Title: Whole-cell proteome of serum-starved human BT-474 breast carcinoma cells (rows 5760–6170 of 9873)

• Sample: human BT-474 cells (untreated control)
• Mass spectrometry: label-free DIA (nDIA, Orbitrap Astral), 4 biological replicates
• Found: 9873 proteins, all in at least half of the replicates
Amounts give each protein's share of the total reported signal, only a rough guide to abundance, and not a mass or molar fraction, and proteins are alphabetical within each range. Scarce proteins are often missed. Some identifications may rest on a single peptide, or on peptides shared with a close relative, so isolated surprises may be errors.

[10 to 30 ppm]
Gene	Accession	Protein
ABCC4	O15439	ATP-binding cassette sub-family C member 4
ABHD6	Q9BV23	Monoacylglycerol lipase ABHD6
ABL2	P42684	Tyrosine-protein kinase ABL2
ABLIM1	O14639	Actin-binding LIM protein 1
ACOT4	Q8N9L9	Peroxisomal succinyl-coenzyme A thioesterase
AGPAT1	Q99943	1-acyl-sn-glycerol-3-phosphate acyltransferase alpha
AHDC1	Q5TGY3	Transcription factor Gibbin
AKAP13	Q12802	A-kinase anchor protein 13
ALG13	Q9NP73	UDP-N-acetylglucosamine transferase subunit ALG13
AMACR	Q9UHK6	Alpha-methylacyl-CoA racemase
AMBRA1	Q9C0C7	Activating molecule in BECN1-regulated autophagy protein 1
AMOTL1	Q8IY63	Angiomotin-like protein 1
ANAPC10	Q9UM13	Anaphase-promoting complex subunit 10
ANKRD13A	Q8IZ07	Ankyrin repeat domain-containing protein 13A
ANKRD50	Q9ULJ7	Ankyrin repeat domain-containing protein 50
ANKRD54	Q6NXT1	Ankyrin repeat domain-containing protein 54
ANXA13	P27216	Annexin A13
AP4B1	Q9Y6B7	AP-4 complex subunit beta-1
AP5Z1	O43299	AP-5 complex subunit zeta-1
APOBEC3F	Q8IUX4	DNA dC->dU-editing enzyme APOBEC-3F
ARHGAP10	A1A4S6	Rho GTPase-activating protein 10
ARHGAP29	Q52LW3	Rho GTPase-activating protein 29
ARID5B	Q14865	AT-rich interactive domain-containing protein 5B
ARL15	Q9NXU5	ADP-ribosylation factor-like protein 15
ASB6	Q9NWX5	Ankyrin repeat and SOCS box protein 6
ASXL2	Q76L83	Putative Polycomb group protein ASXL2
ATG13	O75143	Autophagy-related protein 13
ATP11B	Q9Y2G3	Phospholipid-transporting ATPase IF
ATP11C	Q8NB49	Phospholipid-transporting ATPase IG
ATP7B	P35670	Copper-transporting ATPase 2
ATP9B	O43861	Probable phospholipid-transporting ATPase IIB
ATR	Q13535	Serine/threonine-protein kinase ATR
ATRAID	Q6UW56	All-trans retinoic acid-induced differentiation factor
BARD1	Q99728	BRCA1-associated RING domain protein 1
BCAR3	O75815	Breast cancer anti-estrogen resistance protein 3
BLTP3B	A0JNW5	Bridge-like lipid transfer protein family member 3B
BMP7	P18075	Bone morphogenetic protein 7
BOLA1	Q9Y3E2	BolA-like protein 1
BORCS6	Q96GS4	BLOC-1-related complex subunit 6
BTBD2	Q9BX70	BTB/POZ domain-containing protein 2
C19orf12	Q9NSK7	Protein C19orf12
C2orf49	Q9BVC5	Ashwin
C2orf69	Q8N8R5	Mitochondrial protein C2orf69
C9orf50	Q5SZB4	Uncharacterized protein C9orf50
CA12	O43570	Carbonic anhydrase 12
CA5B	Q9Y2D0	Carbonic anhydrase 5B, mitochondrial
CABIN1	Q9Y6J0	Calcineurin-binding protein cabin-1
CABLES1	Q8TDN4	CDK5 and ABL1 enzyme substrate 1
CAMKK2	Q96RR4	Calcium/calmodulin-dependent protein kinase kinase 2
CAMLG	P49069	Guided entry of tail-anchored proteins factor CAMLG
CASC3	O15234	Protein CASC3
CASZ1	Q86V15	Zinc finger protein castor homolog 1
CBLB	Q13191	E3 ubiquitin-protein ligase CBL-B
CBX2	Q14781	Chromobox protein homolog 2
CDAN1	Q8IWY9	Codanin-1
CDC26	Q8NHZ8	Anaphase-promoting complex subunit CDC26
CDC42SE2	Q9NRR3	CDC42 small effector protein 2
CDC7	O00311	Cell division cycle 7-related protein kinase
CDCA3	Q99618	Cell division cycle-associated protein 3
CEMIP2	Q9UHN6	Cell surface hyaluronidase CEMIP2
CENPN	Q96H22	Centromere protein N
CENPS	Q8N2Z9	Centromere protein S
CEP192	Q8TEP8	Centrosomal protein of 192 kDa
CEP55	Q53EZ4	Centrosomal protein of 55 kDa
CERS5	Q8N5B7	Ceramide synthase 5
CHCHD5	Q9BSY4	Coiled-coil-helix-coiled-coil-helix domain-containing protein 5
CHEK2	O96017	Serine/threonine-protein kinase Chk2
CHMP4C	Q96CF2	Charged multivesicular body protein 4c
CHPF	Q8IZ52	Chondroitin sulfate synthase 2
CHSY1	Q86X52	Chondroitin sulfate synthase 1
CHTF8	P0CG13	Chromosome transmission fidelity protein 8 homolog
CLCN7	P51798	H(+)/Cl(-) exchange transporter 7
CLCNKB	P51801	Chloride channel protein ClC-Kb
CLIP2	Q9UDT6	CAP-Gly domain-containing linker protein 2
CLK3	P49761	Dual specificity protein kinase CLK3
CLN3	Q13286	Battenin
CNNM3	Q8NE01	Metal transporter CNNM3
COA4	Q9NYJ1	Cytochrome c oxidase assembly factor 4 homolog, mitochondrial
COL18A1	P39060	Collagen alpha-1(XVIII) chain
COMMD6	Q7Z4G1	COMM domain-containing protein 6
COQ10A	Q96MF6	Coenzyme Q-binding protein COQ10 homolog A, mitochondrial
COQ7	Q99807	NADPH-dependent 3-demethoxyubiquinone 3-hydroxylase, mitochondrial
COQ8B	Q96D53	Atypical kinase COQ8B, mitochondrial
CPNE2	Q96FN4	Copine-2
CREG1	O75629	Protein CREG1
CRYBG3	Q68DQ2	Very large A-kinase anchor protein
CSNK1G3	Q9Y6M4	Casein kinase I isoform gamma-3
CTIF	O43310	CBP80/20-dependent translation initiation factor
CTNNAL1	Q9UBT7	Alpha-catulin
CYB5R4	Q7L1T6	Cytochrome b5 reductase 4
DCP2	Q8IU60	m7GpppN-mRNA hydrolase
DDHD1	Q8NEL9	Phospholipase DDHD1
DDHD2	O94830	Triacylglycerol hydrolase DDHD2
DDX60	Q8IY21	Probable ATP-dependent RNA helicase DDX60
DHX35	Q9H5Z1	Probable ATP-dependent RNA helicase DHX35
DLG5	Q8TDM6	Disks large homolog 5
DNAJB14	Q8TBM8	DnaJ homolog subfamily B member 14
DNAJC5	Q9H3Z4	DnaJ homolog subfamily C member 5
DNMT3B	Q9UBC3	DNA (cytosine-5)-methyltransferase 3B
DROSHA	Q9NRR4	Ribonuclease 3
DUS3L	Q96G46	tRNA-dihydrouridine(47) synthase [NAD(P)(+)]-like
DUSP11	O75319	RNA/RNP complex-1-interacting phosphatase
E2F5	Q15329	Transcription factor E2F5
EBAG9	O00559	Receptor-binding cancer antigen expressed on SiSo cells
ECD	O95905	Protein ecdysoneless homolog
ECM1	Q16610	Extracellular matrix protein 1
EDEM3	Q9BZQ6	ER degradation-enhancing alpha-mannosidase-like protein 3
EEF2K	O00418	Eukaryotic elongation factor 2 kinase
EHBP1	Q8NDI1	EH domain-binding protein 1
EHF	Q9NZC4	ETS homologous factor
ELF1	P32519	ETS-related transcription factor Elf-1
ELL	P55199	RNA polymerase II elongation factor ELL
ELMO2	Q96JJ3	Engulfment and cell motility protein 2
EMC6	Q9BV81	ER membrane protein complex subunit 6
EML3	Q32P44	Echinoderm microtubule-associated protein-like 3
EML6	Q6ZMW3	Echinoderm microtubule-associated protein-like 6
EPS8	Q12929	Epidermal growth factor receptor kinase substrate 8
ERCC5	P28715	DNA excision repair protein ERCC-5
ERF	P50548	ETS domain-containing transcription factor ERF
ESPN	B1AK53	Espin
ETNK1	Q9HBU6	Ethanolamine kinase 1
FAM111A	Q96PZ2	Serine protease FAM111A
FAM114A1	Q8IWE2	Protein NOXP20
FBLIM1	Q8WUP2	Filamin-binding LIM protein 1
FBXL12	Q9NXK8	F-box/LRR-repeat protein 12
FBXO21	O94952	F-box only protein 21
FBXO42	Q6P3S6	F-box only protein 42
FCHO2	Q0JRZ9	F-BAR domain only protein 2
FGD3	Q5JSP0	FYVE, RhoGEF and PH domain-containing protein 3
FHIP1B	Q8N612	FHF complex subunit HOOK-interacting protein 1B
FMNL2	Q96PY5	Formin-like protein 2
FREM2	Q5SZK8	FRAS1-related extracellular matrix protein 2
FRK	P42685	Tyrosine-protein kinase FRK
FRMD6	Q96NE9	FERM domain-containing protein 6
FSAF1	Q8NDD1	40S small subunit processome assembly factor 1
GABPB1	Q06547	GA-binding protein subunit beta-1
GDPD1	Q8N9F7	Lysophospholipase D GDPD1
GGT7	Q9UJ14	Glutathione hydrolase 7
GINS1	Q14691	DNA replication complex GINS protein PSF1
GLRX	P35754	Glutaredoxin-1
GMNN	O75496	Geminin
GNPDA2	Q8TDQ7	Glucosamine-6-phosphate deaminase 2
GPRC5A	Q8NFJ5	Retinoic acid-induced protein 3
GTF2H1	P32780	General transcription factor IIH subunit 1
GTF2IRD1	Q9UHL9	General transcription factor II-I repeat domain-containing protein 1
HAUS5	O94927	HAUS augmin-like complex subunit 5
HDDC3	Q8N4P3	Guanosine-3',5'-bis(diphosphate) 3'-pyrophosphohydrolase MESH1
HOMER1	Q86YM7	Homer protein homolog 1
HSD17B11	Q8NBQ5	Estradiol 17-beta-dehydrogenase 11
HSPB8	Q9UJY1	Heat shock protein beta-8
IGFBP5	P24593	Insulin-like growth factor-binding protein 5
IKZF3	Q9UKT9	Zinc finger protein Aiolos
ITGAL	P20701	Integrin alpha-L
ITPKB	P27987	Inositol-trisphosphate 3-kinase B
JAK1	P23458	Tyrosine-protein kinase JAK1
JUND	P17535	Transcription factor JunD
KBTBD2	Q8IY47	Kelch repeat and BTB domain-containing protein 2
KCMF1	Q9P0J7	E3 ubiquitin-protein ligase KCMF1
KCTD12	Q96CX2	BTB/POZ domain-containing protein KCTD12
KDF1	Q8NAX2	Keratinocyte differentiation factor 1
KDM2B	Q8NHM5	Lysine-specific demethylase 2B
KDM5A	P29375	Lysine-specific demethylase 5A
KDM5B	Q9UGL1	Lysine-specific demethylase 5B
KHNYN	O15037	Protein KHNYN
KIF1B	O60333	Kinesin-like protein KIF1B
KLHL11	Q9NVR0	Kelch-like protein 11
KLHL22	Q53GT1	Kelch-like protein 22
KLHL42	Q9P2K6	Kelch-like protein 42
KMT2D	O14686	Histone-lysine N-methyltransferase 2D
KNL1	Q8NG31	Outer kinetochore KNL1 complex subunit KNL1
KTI12	Q96EK9	Protein KTI12 homolog
L1CAM	P32004	Neural cell adhesion molecule L1
LAMA4	Q16363	Laminin subunit alpha-4
LAPTM4B	Q86VI4	Lysosomal-associated transmembrane protein 4B
LENG8	Q96PV6	Leukocyte receptor cluster member 8
LEPROTL1	O95214	Leptin receptor overlapping transcript-like 1
LFNG	Q8NES3	Beta-1,3-N-acetylglucosaminyltransferase lunatic fringe
LMBR1	Q8WVP7	Limb region 1 protein homolog
LRRC14	Q15048	Leucine-rich repeat-containing protein 14
LRRC41	Q15345	Leucine-rich repeat-containing protein 41
LYRM2	Q9NU23	LYR motif-containing protein 2
LYSMD2	Q8IV50	LysM and putative peptidoglycan-binding domain-containing protein 2
MAD2L2	Q9UI95	Mitotic spindle assembly checkpoint protein MAD2B
MALSU1	Q96EH3	Mitochondrial assembly of ribosomal large subunit protein 1
MALT1	Q9UDY8	Mucosa-associated lymphoid tissue lymphoma translocation protein 1
MAN2A2	P49641	Alpha-mannosidase 2x
MAN2B2	Q9Y2E5	Epididymis-specific alpha-mannosidase
MAP1B	P46821	Microtubule-associated protein 1B
MAP4K3	Q8IVH8	Mitogen-activated protein kinase kinase kinase kinase 3
MAPDA	Q6DHV7	N6-Methyl-AMP deaminase
MARF1	Q9Y4F3	Meiosis regulator and mRNA stability factor 1
MAST2	Q6P0Q8	Microtubule-associated serine/threonine-protein kinase 2
MAZ	P56270	Myc-associated zinc finger protein
MBNL2	Q5VZF2	Muscleblind-like protein 2
MBOAT2	Q6ZWT7	Membrane-bound glycerophospholipid O-acyltransferase 2
MCUR1	Q96AQ8	Mitochondrial calcium uniporter regulator 1
MED8	Q96G25	Mediator of RNA polymerase II transcription subunit 8
MEF2D	Q14814	Myocyte-specific enhancer factor 2D
METTL15	A6NJ78	12S rRNA N(4)-cytidine methyltransferase METTL15
METTL17	Q9H7H0	Ribosome assembly protein METTL17, mitochondrial
METTL2B	Q6P1Q9	tRNA N(3)-cytidine methyltransferase METTL2B
MEX3B	Q6ZN04	RNA-binding protein MEX3B
MFGE8	Q08431	Lactadherin
MFSD5	Q6N075	Molybdate-anion transporter
MGAT4A	Q9UM21	Alpha-1,3-mannosyl-glycoprotein 4-beta-N-acetylglucosaminyltransferase A
MINDY3	Q9H8M7	Ubiquitin carboxyl-terminal hydrolase MINDY-3
MINDY4	Q4G0A6	Probable ubiquitin carboxyl-terminal hydrolase MINDY-4
MIS18A	Q9NYP9	Protein Mis18-alpha
MOB3B	Q86TA1	MOB kinase activator 3B
MOCS2	O96007	Molybdopterin synthase catalytic subunit
MON1B	Q7L1V2	Vacuolar fusion protein MON1 homolog B
MSL1	Q68DK7	Male-specific lethal 1 homolog
MSN	P26038	Moesin
MTF2	Q9Y483	Metal-response element-binding transcription factor 2
MTURN	Q8N3F0	Maturin
MUC1	P15941	Mucin-1
MUL1	Q969V5	Mitochondrial ubiquitin ligase activator of NFKB 1
MVB12B	Q9H7P6	Multivesicular body subunit 12B
MYD88	Q99836	Myeloid differentiation primary response protein MyD88
MYRIP	Q8NFW9	Rab effector MyRIP
MZT2A	Q6P582	Mitotic-spindle organizing protein 2A
NAB2	Q15742	NGFI-A-binding protein 2
NAF1	Q96HR8	H/ACA ribonucleoprotein complex non-core subunit NAF1
NAP1L5	Q96NT1	Nucleosome assembly protein 1-like 5
NCALD	P61601	Neurocalcin-delta
NCBP2AS2	Q69YL0	Protein NCBP2AS2
NDOR1	Q9UHB4	NADPH-dependent diflavin oxidoreductase 1
NDUFC1	O43677	NADH dehydrogenase [ubiquinone] 1 subunit C1, mitochondrial
NFKBIE	O00221	NF-kappa-B inhibitor epsilon
NKAP	Q8N5F7	NF-kappa-B-activating protein
NME6	O75414	Nucleoside diphosphate kinase 6
NOL8	Q76FK4	Nucleolar protein 8
NOTCH3	Q9UM47	Neurogenic locus notch homolog protein 3
NR2C2	P49116	Nuclear receptor subfamily 2 group C member 2
NSMCE1	Q8WV22	Non-structural maintenance of chromosomes element 1 homolog
NSMCE4A	Q9NXX6	Non-structural maintenance of chromosomes element 4 homolog A
NUSAP1	Q9BXS6	Nucleolar and spindle-associated protein 1
OBSL1	O75147	Obscurin-like protein 1
OFD1	O75665	Centriole and centriolar satellite protein OFD1
ORC6	Q9Y5N6	Origin recognition complex subunit 6
OSGEPL1	Q9H4B0	tRNA N6-adenosine threonylcarbamoyltransferase, mitochondrial
OTUD1	Q5VV17	OTU domain-containing protein 1
PAFAH2	Q99487	Platelet-activating factor acetylhydrolase 2, cytoplasmic
PANK2	Q9BZ23	Pantothenate kinase 2, mitochondrial
PANX1	Q96RD7	Pannexin-1
PARP12	Q9H0J9	Protein mono-ADP-ribosyltransferase PARP12
PATZ1	Q9HBE1	POZ-, AT hook-, and zinc finger-containing protein 1
PAXIP1	Q6ZW49	PAX-interacting protein 1
PHLDA2	Q53GA4	Pleckstrin homology-like domain family A member 2
PIEZO1	Q92508	Piezo-type mechanosensitive ion channel component 1
PIK3C2B	O00750	Phosphatidylinositol 4-phosphate 3-kinase C2 domain-containing subunit beta
PINX1	Q96BK5	PIN2/TERF1-interacting telomerase inhibitor 1
PIP5K1C	O60331	Phosphatidylinositol 4-phosphate 5-kinase type-1 gamma
PITPNM1	O00562	Membrane-associated phosphatidylinositol transfer protein 1
PKIG	Q9Y2B9	cAMP-dependent protein kinase inhibitor gamma
PLEKHF1	Q96S99	Pleckstrin homology domain-containing family F member 1
PMM1	Q92871	Phosphomannomutase 1
PNPLA2	Q96AD5	Patatin-like phospholipase domain-containing protein 2
POMGNT2	Q8NAT1	Protein O-linked-mannose beta-1,4-N-acetylglucosaminyltransferase 2
POMK	Q9H5K3	Protein O-mannose kinase
POT1	Q9NUX5	Protection of telomeres protein 1
PPFIA3	O75145	Liprin-alpha-3
PPIP5K1	Q6PFW1	Inositol hexakisphosphate and diphosphoinositol-pentakisphosphate kinase 1
PPP3CC	P48454	Serine/threonine-protein phosphatase 2B catalytic subunit gamma isoform
PRKAA2	P54646	5'-AMP-activated protein kinase catalytic subunit alpha-2
PRKCB	P05771	Protein kinase C beta type
PRMT6	Q96LA8	Protein arginine N-methyltransferase 6
PRPF18	Q99633	Pre-mRNA-splicing factor 18
PRR15	Q8IV56	Proline-rich protein 15
PRXL2C	Q7RTV5	Peroxiredoxin-like 2C
PSMB9	P28065	Proteasome subunit beta type-9
PSTPIP2	Q9H939	Proline-serine-threonine phosphatase-interacting protein 2
PTK6	Q13882	Protein-tyrosine kinase 6
RAD1	O60671	Cell cycle checkpoint protein RAD1
RAD9A	Q99638	Cell cycle checkpoint control protein RAD9A
RAP1GAP	P47736	Rap1 GTPase-activating protein 1
RAPGEF2	Q9Y4G8	Rap guanine nucleotide exchange factor 2
RASSF2	P50749	Ras association domain-containing protein 2
RBM45	Q8IUH3	RNA-binding protein 45
RC3H1	Q5TC82	Roquin-1
RECQL5	O94762	ATP-dependent DNA helicase Q5
RERE	Q9P2R6	Arginine-glutamic acid dipeptide repeats protein
RGL3	Q3MIN7	Ral guanine nucleotide dissociation stimulator-like 3
RIPK2	O43353	Receptor-interacting serine/threonine-protein kinase 2
RIPK4	P57078	Receptor-interacting serine/threonine-protein kinase 4
RIPOR1	Q6ZS17	Rho family-interacting cell polarization regulator 1
RNASEH1	O60930	Ribonuclease H1
RNF149	Q8NC42	E3 ubiquitin-protein ligase RNF149
RNF25	Q96BH1	E3 ubiquitin-protein ligase RNF25
RPP25	Q9BUL9	Ribonuclease P protein subunit p25
RPUSD2	Q8IZ73	Pseudouridylate synthase RPUSD2
RPUSD4	Q96CM3	Pseudouridylate synthase RPUSD4, mitochondrial
RRAGC	Q9HB90	Ras-related GTP-binding protein C
RRN3	Q9NYV6	RNA polymerase I-specific transcription initiation factor RRN3
RTL8A	Q9BWD3	Retrotransposon Gag-like protein 8A
RUNX1	Q01196	Runt-related transcription factor 1
S1PR3	Q99500	Sphingosine 1-phosphate receptor 3
SAYSD1	Q9NPB0	SAYSvFN domain-containing protein 1
SBF1	O95248	Myotubularin-related protein 5
SBF2	Q86WG5	Myotubularin-related protein 13
SDR16C5	Q8N3Y7	Epidermal retinol dehydrogenase 2
SEMA3C	Q99985	Semaphorin-3C
SERPINB9	P50453	Serpin B9
SGO1	Q5FBB7	Shugoshin 1
SH3BP2	P78314	SH3 domain-binding protein 2
SIN3B	O75182	Paired amphipathic helix protein Sin3b
SLC25A52	Q3SY17	Mitochondrial nicotinamide adenine dinucleotide transporter SLC25A52
SLC35F2	Q8IXU6	Solute carrier family 35 member F2
SLC37A3	Q8NCC5	Sugar phosphate exchanger 3
SLC38A2	Q96QD8	Sodium-coupled neutral amino acid symporter 2
SLC39A10	Q9ULF5	Zinc transporter ZIP10
SLC39A3	Q9BRY0	Zinc transporter ZIP3
SLC67A1	Q96BI1	Solute carrier family 67 member A1
SMAD1	Q15797	Mothers against decapentaplegic homolog 1
SMARCAL1	Q9NZC9	SWI/SNF-related matrix-associated actin-dependent regulator of chromatin subfamily A-like protein 1
SMC5	Q8IY18	Structural maintenance of chromosomes protein 5
SMG7	Q92540	Nonsense-mediated mRNA decay factor SMG7
SMPD1	P17405	Sphingomyelin phosphodiesterase
SMTN	P53814	Smoothelin
SNTB1	Q13884	Beta-1-syntrophin
SNX33	Q8WV41	Sorting nexin-33
SNX7	Q9UNH6	Sorting nexin-7
SORL1	Q92673	Sortilin-related receptor
SOWAHC	Q53LP3	Ankyrin repeat domain-containing protein SOWAHC
SOX15	O60248	Transcription factor SOX-15
SP1	P08047	Transcription factor Sp1
SPDEF	O95238	SAM pointed domain-containing Ets transcription factor
SPICE1	Q8N0Z3	Spindle and centriole-associated protein 1
STK11IP	Q8N1F8	Serine/threonine-protein kinase 11-interacting protein
STK17A	Q9UEE5	Serine/threonine-protein kinase 17A
STMN3	Q9NZ72	Stathmin-3
SUFU	Q9UMX1	Suppressor of fused homolog
SULT1A3/SULT1A4	P0DMM9	Sulfotransferase 1A3
SUPT7L	O94864	STAGA complex 65 subunit gamma
SYT1	P21579	Synaptotagmin-1
SYTL1	Q8IYJ3	Synaptotagmin-like protein 1
SZT2	Q5T011	KICSTOR complex protein SZT2
TAF3	Q5VWG9	Transcription initiation factor TFIID subunit 3
TAF6L	Q9Y6J9	TAF6-like RNA polymerase II p300/CBP-associated factor-associated factor 65 kDa subunit 6L
TAF8	Q7Z7C8	Transcription initiation factor TFIID subunit 8
TBCK	Q8TEA7	TBC domain-containing protein kinase-like protein
TCEAL3	Q969E4	Transcription elongation factor A protein-like 3
TCF25	Q9BQ70	Ribosome quality control complex subunit TCF25
TEX30	Q5JUR7	Testis-expressed protein 30
TFDP1	Q14186	Transcription factor Dp-1
TFF3	Q07654	Trefoil factor 3
TGFBR1	P36897	TGF-beta receptor type-1
TGIF1	Q15583	Homeobox protein TGIF1
TIPIN	Q9BVW5	TIMELESS-interacting protein
TLCD1	Q96CP7	TLC domain-containing protein 1
TLK1	Q9UKI8	Serine/threonine-protein kinase tousled-like 1
TM7SF3	Q9NS93	Transmembrane 7 superfamily member 3
TMBIM1	Q969X1	Protein lifeguard 3
TMCC3	Q9ULS5	Transmembrane and coiled-coil domain protein 3
TMCO3	Q6UWJ1	Transmembrane and coiled-coil domain-containing protein 3
TMEM167B	Q9NRX6	Protein kish-B
TMEM184C	Q9NVA4	Transmembrane protein 184C
TMEM222	Q9H0R3	Transmembrane protein 222
TMEM62	Q0P6H9	Transmembrane protein 62
TMEM63B	Q5T3F8	Mechanosensitive cation channel TMEM63B
TMF1	P82094	TATA element modulatory factor
TMUB2	Q71RG4	Transmembrane and ubiquitin-like domain-containing protein 2
TNFRSF12A	Q9NP84	Tumor necrosis factor receptor superfamily member 12A
TOR2A	Q5JU69	Torsin-2A
TRAPPC10	P48553	Trafficking protein particle complex subunit 10
TRAPPC2/TRAPPC2B	P0DI81	Trafficking protein particle complex subunit 2
TRAPPC9	Q96Q05	Trafficking protein particle complex subunit 9
TRIM47	Q96LD4	E3 ubiquitin-protein ligase TRIM47
TRIM5	Q9C035	Tripartite motif-containing protein 5
TRMU	O75648	Mitochondrial tRNA-specific 2-thiouridylase 1
TRPT1	Q86TN4	tRNA 2'-phosphotransferase 1
TSPAN1	O60635	Tetraspanin-1
TSPYL1	Q9H0U9	Testis-specific Y-encoded-like protein 1
TTC13	Q8NBP0	Tetratricopeptide repeat protein 13
TTN	Q8WZ42	Titin
TUBGCP5	Q96RT8	Gamma-tubulin complex component 5
TUSC3	Q13454	Dolichyl-diphosphooligosaccharide--protein glycosyltransferase subunit TUSC3
TUT1	Q9H6E5	Speckle targeted PIP5K1A-regulated poly(A) polymerase
TXNRD3	Q86VQ6	Thioredoxin reductase 3
UBE2J1	Q9Y385	Ubiquitin-conjugating enzyme E2 J1
UBTD2	Q8WUN7	Ubiquitin domain-containing protein 2
ULK3	Q6PHR2	Serine/threonine-protein kinase ULK3
UNK	Q9C0B0	RING finger protein unkempt homolog
USP46	P62068	Ubiquitin carboxyl-terminal hydrolase 46
USP6NL	Q92738	USP6 N-terminal-like protein
UXS1	Q8NBZ7	UDP-glucuronic acid decarboxylase 1
VAMP5	O95183	Vesicle-associated membrane protein 5
VGLL4	Q14135	Transcription cofactor vestigial-like protein 4
VPS13B	Q7Z7G8	Intermembrane lipid transfer protein VPS13B
VPS26C	O14972	Vacuolar protein sorting-associated protein 26C
VTCN1	Q7Z7D3	V-set domain-containing T-cell activation inhibitor 1
WDCP	Q9H6R7	WD repeat and coiled-coil-containing protein
WDR35	Q9P2L0	WD repeat-containing protein 35
WRN	Q14191	Bifunctional 3'-5' exonuclease/ATP-dependent helicase WRN
YBEY	P58557	Endoribonuclease YbeY
YPEL5	P62699	Protein yippee-like 5
ZBED1	O96006	E3 SUMO-protein ligase ZBED1
ZBTB21	Q9ULJ3	Zinc finger and BTB domain-containing protein 21
ZBTB43	O43298	Zinc finger and BTB domain-containing protein 43
ZDHHC17	Q8IUH5	Palmitoyltransferase ZDHHC17
ZDHHC20	Q5W0Z9	Palmitoyltransferase ZDHHC20
ZFC3H1	O60293	Zinc finger C3H1 domain-containing protein
ZFP36L1	Q07352	mRNA decay activator protein ZFP36L1
ZFY	P08048	Zinc finger Y-chromosomal protein
ZHX3	Q9H4I2	Zinc fingers and homeoboxes protein 3
ZNF526	Q8TF50	Zinc finger protein 526
ZNF574	Q6ZN55	Zinc finger protein 574
ZNF629	Q9UEG4	Zinc finger protein 629
ZNF92	Q03936	Zinc finger protein 92
ZNHIT6	Q9NWK9	Box C/D snoRNA protein 1
ZSWIM8	A7E2V4	Zinc finger SWIM domain-containing protein 8